## REQ (Zinc finger protein ubi-d4), Gallus gallus [P58268]

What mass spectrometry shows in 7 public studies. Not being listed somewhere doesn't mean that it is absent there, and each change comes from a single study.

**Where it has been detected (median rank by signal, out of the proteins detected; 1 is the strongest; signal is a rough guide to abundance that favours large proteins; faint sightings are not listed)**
DT40 cells — #1700 of 5100 (2 studies)
bursa of Fabricius (Gallus gallus with Reticuloendotheliosis virus) — #2000 of 5600 (1 study)
midbrain — #3200 of 5800 (1 study)
liver — #3300 of 5300 (1 study)

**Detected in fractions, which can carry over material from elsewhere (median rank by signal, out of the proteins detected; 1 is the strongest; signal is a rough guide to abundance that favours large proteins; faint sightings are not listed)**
DT40 cells, chromatin — #890 of 4200 (1 study)

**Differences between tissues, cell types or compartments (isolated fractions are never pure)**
migrasomes (collagen) vs cell body [Gallus gallus embryo cells]: 2.1× lower (n=3)
migrasomes (trypsin) vs cell body [Gallus gallus embryo cells]: 2.2× lower (n=2)

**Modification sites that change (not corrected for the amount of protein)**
S142 phosphorylation (P58268): 4 h incubation at 37.8 °C vs diapause [chicken embryos (blastoderm)]: 1.3× lower (n=3)